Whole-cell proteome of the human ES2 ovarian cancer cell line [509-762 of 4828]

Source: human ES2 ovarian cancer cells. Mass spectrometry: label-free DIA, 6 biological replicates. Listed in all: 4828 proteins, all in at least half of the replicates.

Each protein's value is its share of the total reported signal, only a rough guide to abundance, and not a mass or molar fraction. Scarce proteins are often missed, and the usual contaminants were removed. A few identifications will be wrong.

Gene	Description	Amount (%)
HNRNPAB	Heterogeneous nuclear ribonucleoprotein A/B	0.029
SRI	Sorcin	0.029
MYO1B	Unconventional myosin-Ib	0.029
KPNA2	Importin subunit alpha-1	0.029
PSMD14	26S proteasome non-ATPase regulatory subunit 14	0.029
SRRM2	Serine/arginine repetitive matrix protein 2	0.029
NUDC	Nuclear migration protein nudC	0.029
CKAP5	Cytoskeleton-associated protein 5	0.029
PARK7	Parkinson disease protein 7	0.029
DCTN2	Dynactin subunit 2	0.029
EFHD2	EF-hand domain-containing protein D2	0.029
PLS3	Plastin-3	0.028
PRKCSH	Glucosidase 2 subunit beta	0.028
KIF5B	Kinesin-1 heavy chain	0.028
SF3B3	Splicing factor 3B subunit 3	0.028
PDCL3	Phosducin-like protein 3	0.028
RAB2A/RAB2B	Ras-related protein Rab-2A	0.028
ARF1	ADP-ribosylation factor 1	0.028
SSBP1	Single-stranded DNA-binding protein, mitochondrial	0.028
EIF3E	Eukaryotic translation initiation factor 3 subunit E	0.028
GTPBP4	GTP-binding protein 4	0.028
RBMX	RNA-binding motif protein, X chromosome	0.028
DDB1	DNA damage-binding protein 1	0.028
FKBP3	Peptidyl-prolyl cis-trans isomerase FKBP3	0.028
ARPC2	Actin-related protein 2/3 complex subunit 2	0.028
CPNE1	Copine-1	0.028
LTA4H	Leukotriene A-4 hydrolase	0.028
FSCN1	Fascin	0.028
DSTN	Destrin	0.028
BZW2	eIF5-mimic protein 1	0.028
DAP3	Small ribosomal subunit protein mS29	0.028
PHF5A	PHD finger-like domain-containing protein 5A	0.028
PSMC6	26S proteasome regulatory subunit 10B	0.027
EIF4G1	Eukaryotic translation initiation factor 4 gamma 1	0.027
TIA1/TIAL1	Cytotoxic granule associated RNA binding protein TIA1	0.027
PSMD13	26S proteasome non-ATPase regulatory subunit 13	0.027
TUBAL3/TUBA4A/TUBA1C/…	Tubulin alpha chain-like 3	0.027
ALDH1A3	Retinaldehyde dehydrogenase 3	0.027
EIF5B	Eukaryotic translation initiation factor 5B	0.027
ATP5F1C	ATP synthase F(1) complex subunit gamma, mitochondrial	0.027
PTBP2	Polypyrimidine tract-binding protein 2	0.027
YWHAG	14-3-3 protein gamma	0.027
UGDH	UDP-glucose 6-dehydrogenase	0.027
HMGB3	High mobility group protein B3	0.027
EIF3F	Eukaryotic translation initiation factor 3 subunit F	0.027
PSMB4	Proteasome subunit beta type-4	0.027
TXNRD1	Thioredoxin reductase 1, cytoplasmic	0.027
LMAN2	Vesicular integral-membrane protein VIP36	0.027
ARPC1B	Actin-related protein 2/3 complex subunit 1B	0.027
HNRNPR	Heterogeneous nuclear ribonucleoprotein R	0.027
MCM2	DNA replication licensing factor MCM2	0.027
PQBP1	Polyglutamine-binding protein 1	0.027
RSL1D1	Ribosomal L1 domain-containing protein 1	0.027
BOLA2	BolA-like protein 2	0.027
PSMA5	Proteasome subunit alpha type-5	0.026
LARS1	Leucine--tRNA ligase, cytoplasmic	0.026
CSDE1	Cold shock domain-containing protein E1	0.026
NRDC	Nardilysin	0.026
ATP2A2	Sarcoplasmic/endoplasmic reticulum calcium ATPase 2	0.026
USP5	Ubiquitin carboxyl-terminal hydrolase 5	0.026
EIF3D	Eukaryotic translation initiation factor 3 subunit D	0.026
APRT	Adenine phosphoribosyltransferase	0.026
DDX17	Probable ATP-dependent RNA helicase DDX17	0.026
AHSA1	Activator of 90 kDa heat shock protein ATPase homolog 1	0.026
FARSB	Phenylalanine--tRNA ligase beta subunit	0.026
PPP1CC/PPP1CA/PPP1CB	Serine/threonine-protein phosphatase PP1-gamma catalytic subunit	0.026
TMEM109	Voltage-gated monoatomic cation channel TMEM109	0.026
RBM12	RNA-binding protein 12	0.026
MCM3	DNA replication licensing factor MCM3	0.026
EIF3G	Eukaryotic translation initiation factor 3 subunit G	0.026
MTCH2	Mitochondrial carrier homolog 2	0.026
STRAP	Serine-threonine kinase receptor-associated protein	0.026
RDH14	Retinol dehydrogenase 14	0.026
TCEA1	Transcription elongation factor A protein 1	0.026
PPP1R2	Protein phosphatase inhibitor 2	0.026
RAD23B	UV excision repair protein RAD23 homolog B	0.026
EIF3K	Eukaryotic translation initiation factor 3 subunit K	0.026
BZW1	eIF5-mimic protein 2	0.026
SNRPD1	Small nuclear ribonucleoprotein Sm D1	0.026
ACTR3	Actin-related protein 3	0.026
ATXN10	Ataxin-10	0.026
FTSJ3	pre-rRNA 2'-O-ribose RNA methyltransferase FTSJ3	0.026
ATP5PO	ATP synthase peripheral stalk subunit OSCP, mitochondrial	0.026
MMP1	Interstitial collagenase	0.026
ITPA	Inosine triphosphate pyrophosphatase	0.026
PSAT1	Phosphoserine aminotransferase	0.026
EPRS1	Bifunctional glutamate/proline--tRNA ligase	0.025
ACSL4	Long-chain-fatty-acid--CoA ligase 4	0.025
ERP29	Endoplasmic reticulum resident protein 29	0.025
RPN2	Dolichyl-diphosphooligosaccharide--protein glycosyltransferase subunit 2	0.025
FKBP10	Peptidyl-prolyl cis-trans isomerase FKBP10	0.025
EIF2S1	Eukaryotic translation initiation factor 2 subunit 1	0.025
LARP1	La-related protein 1	0.025
RAB3A	Ras-related protein Rab-3A	0.025
PLIN3	Perilipin-3	0.025
SYPL1	Synaptophysin-like protein 1	0.025
ANXA6	Annexin A6	0.025
RPL36A	Large ribosomal subunit protein eL42	0.025
SLC25A6	ADP/ATP translocase 3	0.025
SF3B2	Splicing factor 3B subunit 2	0.025
RARS1	Arginine--tRNA ligase, cytoplasmic	0.025
KPNA3	Importin subunit alpha-4	0.025
IARS1	Isoleucine--tRNA ligase, cytoplasmic	0.025
ANPEP	Aminopeptidase N	0.025
ARHGDIB	Rho GDP-dissociation inhibitor 2	0.025
UBE2I	SUMO-conjugating enzyme UBC9	0.025
PARP1	Poly [ADP-ribose] polymerase 1	0.025
SF1	Splicing factor 1	0.025
ACTBL2	Beta-actin-like protein 2	0.025
HNRNPL	Heterogeneous nuclear ribonucleoprotein L	0.025
EIF4A2	Eukaryotic initiation factor 4A-II	0.025
FKBP2	Peptidyl-prolyl cis-trans isomerase FKBP2	0.024
CSNK2B	Casein kinase II subunit beta	0.024
ETFB	Electron transfer flavoprotein subunit beta	0.024
ABHD14B	Putative protein-lysine deacylase ABHD14B	0.024
ATP5F1D	ATP synthase F(1) complex subunit delta, mitochondrial	0.024
DPYSL5	Dihydropyrimidinase-related protein 5	0.024
PLOD2	Procollagen-lysine,2-oxoglutarate 5-dioxygenase 2	0.024
TUBB4B	Tubulin beta-4B chain	0.024
IMPDH2	Inosine-5'-monophosphate dehydrogenase 2	0.024
HARS1	Histidine--tRNA ligase, cytoplasmic	0.024
PRPF19	Pre-mRNA-processing factor 19	0.024
LMNB1	Lamin-B1	0.024
CUL5	Cullin-5	0.024
BSG	Basigin	0.024
TOP2A	DNA topoisomerase 2-alpha	0.024
DDX1	ATP-dependent RNA helicase DDX1	0.024
TAOK3	Serine/threonine-protein kinase TAO3	0.024
ADSS2	Adenylosuccinate synthetase isozyme 2	0.024
CAND1	Cullin-associated NEDD8-dissociated protein 1	0.024
FLNB	Filamin-B	0.024
BUB3	Mitotic checkpoint protein BUB3	0.023
IPO7	Importin-7	0.023
PSMD4	26S proteasome non-ATPase regulatory subunit 4	0.023
SUPT16H	FACT complex subunit SPT16	0.023
ALDOC	Fructose-bisphosphate aldolase C	0.023
UBE2V2	Ubiquitin-conjugating enzyme E2 variant 2	0.023
PAFAH1B1	Platelet-activating factor acetylhydrolase IB subunit beta	0.023
PAK2	Serine/threonine-protein kinase PAK 2	0.023
PGM2	Phosphopentomutase	0.023
PIP4K2C	Phosphatidylinositol 5-phosphate 4-kinase type-2 gamma	0.023
C1QBP	Complement component 1 Q subcomponent-binding protein, mitochondrial	0.023
HNRNPH3	Heterogeneous nuclear ribonucleoprotein H3	0.023
DDX6	Probable ATP-dependent RNA helicase DDX6	0.023
PDCD6IP	Programmed cell death 6-interacting protein	0.023
SEC61A1	Protein transport protein Sec61 subunit alpha isoform 1	0.023
ESYT2	Extended synaptotagmin-2	0.023
LAMP1	Lysosome-associated membrane glycoprotein 1	0.023
TFG	Protein TFG	0.023
UBAP2L	Ubiquitin-associated protein 2-like	0.023
PNP	Purine nucleoside phosphorylase	0.023
NAT10	RNA cytidine acetyltransferase	0.023
IQGAP1	Ras GTPase-activating-like protein IQGAP1	0.023
MAPK1	Mitogen-activated protein kinase 1	0.023
SEC61B	Protein transport protein Sec61 subunit beta	0.023
SERPINH1	Serpin H1	0.023
RAB3B	Ras-related protein Rab-3B	0.023
ARCN1	Coatomer subunit delta	0.023
EHD1	EH domain-containing protein 1	0.023
SBDS	Ribosome maturation protein SBDS	0.022
PPP1R14B	Protein phosphatase 1 regulatory subunit 14B	0.022
SSR4	Translocon-associated protein subunit delta	0.022
RAP1GAP2	Rap1 GTPase-activating protein 2	0.022
ARF4	ADP-ribosylation factor 4	0.022
RAB5C	Ras-related protein Rab-5C	0.022
GCLM	Glutamate--cysteine ligase regulatory subunit	0.022
HSPA6	Heat shock 70 kDa protein 6	0.022
ZNF207	BUB3-interacting and GLEBS motif-containing protein ZNF207	0.022
SARNP	SAP domain-containing ribonucleoprotein	0.022
DECR1	2,4-dienoyl-CoA reductase [(3E)-enoyl-CoA-producing], mitochondrial	0.022
TRMT112	Multifunctional methyltransferase subunit TRM112-like protein	0.022
IGF2BP3	Insulin-like growth factor 2 mRNA-binding protein 3	0.022
WDR43	WD repeat-containing protein 43	0.022
EIF5	Eukaryotic translation initiation factor 5	0.022
EIF3I	Eukaryotic translation initiation factor 3 subunit I	0.022
DRG1	Developmentally-regulated GTP-binding protein 1	0.022
SAR1A	Small COPII coat GTPase SAR1A	0.022
CLIC4	Chloride intracellular channel protein 4	0.022
TBCA	Tubulin-specific chaperone A	0.022
XRN2	5'-3' exoribonuclease 2	0.022
RRBP1	Ribosome-binding protein 1	0.022
ADISSP	Adipose-secreted signaling protein	0.022
NUMA1	Nuclear mitotic apparatus protein 1	0.022
GFPT1	Glutamine--fructose-6-phosphate aminotransferase [isomerizing] 1	0.022
BCAP31	B-cell receptor-associated protein 31	0.022
CYCS	Cytochrome c	0.022
NUDT21	Cleavage and polyadenylation specificity factor subunit 5	0.022
MAD2L1	Mitotic spindle assembly checkpoint protein MAD2A	0.022
PDLIM1	PDZ and LIM domain protein 1	0.022
SARS1	Serine--tRNA ligase, cytoplasmic	0.022
ELOB	Elongin-B	0.022
DTYMK	Thymidylate kinase	0.022
MAPRE1	Microtubule-associated protein RP/EB family member 1	0.021
MYG1	MYG1 exonuclease	0.021
IPO5	Importin-5	0.021
PSIP1	PC4 and SFRS1-interacting protein	0.021
RAD23A	UV excision repair protein RAD23 homolog A	0.021
SDHB	Succinate dehydrogenase [ubiquinone] iron-sulfur subunit, mitochondrial	0.021
RANGAP1	Ran GTPase-activating protein 1	0.021
GYG1	Glycogenin-1	0.021
RTCB	RNA-splicing ligase RtcB homolog	0.021
NIBAN2	Protein Niban 2	0.021
SRSF11	Serine/arginine-rich splicing factor 11	0.021
LAMP2	Lysosome-associated membrane glycoprotein 2	0.021
STT3A	Dolichyl-diphosphooligosaccharide--protein glycosyltransferase subunit STT3A	0.021
NSF	Vesicle-fusing ATPase	0.021
ADRM1	Proteasomal ubiquitin receptor ADRM1	0.021
NARS1	Asparagine--tRNA ligase, cytoplasmic	0.021
NUP93	Nuclear pore complex protein Nup93	0.021
LSM7	U6 snRNA-associated Sm-like protein LSm7	0.021
RCN3	Reticulocalbin-3	0.021
SNRPA1	U2 small nuclear ribonucleoprotein A'	0.021
SNRPB	Small nuclear ribonucleoprotein-associated proteins B and B'	0.021
GNAI2	Guanine nucleotide-binding protein G(i) subunit alpha-2	0.021
PSMC5	26S proteasome regulatory subunit 8	0.021
PGRMC1	Membrane-associated progesterone receptor component 1	0.021
RRM1	Ribonucleoside-diphosphate reductase large subunit	0.021
ARF6	ADP-ribosylation factor 6	0.021
TM9SF3	Transmembrane 9 superfamily member 3	0.021
HK1	Hexokinase-1	0.021
RPS24	Small ribosomal subunit protein eS24	0.021
PSME3	Proteasome activator complex subunit 3	0.021
BASP1	Brain acid soluble protein 1	0.021
THRAP3	Thyroid hormone receptor-associated protein 3	0.021
TPR	Nucleoprotein TPR	0.021
MAGOH/MAGOHB	Protein mago nashi homolog	0.021
DHX15	ATP-dependent RNA helicase DHX15	0.021
YARS1	Tyrosine--tRNA ligase, cytoplasmic	0.021
LSM2	U6 snRNA-associated Sm-like protein LSm2	0.021
MYO1D	Unconventional myosin-Id	0.02
SMC1A	Structural maintenance of chromosomes protein 1A	0.02
CHCHD2	Coiled-coil-helix-coiled-coil-helix domain-containing protein 2	0.02
SH3BGRL3	SH3 domain-binding glutamic acid-rich-like protein 3	0.02
BAG2	BAG family molecular chaperone regulator 2	0.02
MCMBP	Mini-chromosome maintenance complex-binding protein	0.02
MTAP	S-methyl-5'-thioadenosine phosphorylase	0.02
GBE1	1,4-alpha-glucan-branching enzyme	0.02
GCN1	Stalled ribosome sensor GCN1	0.02
IDE	Insulin-degrading enzyme	0.02
TCAF1	TRPM8 channel-associated factor 1	0.02
DNM1L	Dynamin-1-like protein	0.02
VDAC3	Non-selective voltage-gated ion channel VDAC3	0.02
GNB1	Guanine nucleotide-binding protein G(I)/G(S)/G(T) subunit beta-1	0.02
EIF2A	Eukaryotic translation initiation factor 2A	0.02
SMS	Spermine synthase	0.02
PRKAR1A	cAMP-dependent protein kinase type I-alpha regulatory subunit	0.02
QARS1	Glutamine--tRNA ligase	0.02
SRP14	Signal recognition particle 14 kDa protein	0.02
EBP	3-beta-hydroxysteroid-Delta(8),Delta(7)-isomerase	0.02
PTPN1	Tyrosine-protein phosphatase non-receptor type 1	0.02
PSMC3	26S proteasome regulatory subunit 6A	0.02
ALDH18A1	Delta-1-pyrroline-5-carboxylate synthase	0.02
NOP58	Nucleolar protein 58	0.02
DUT	Deoxyuridine 5'-triphosphate nucleotidohydrolase, mitochondrial	0.02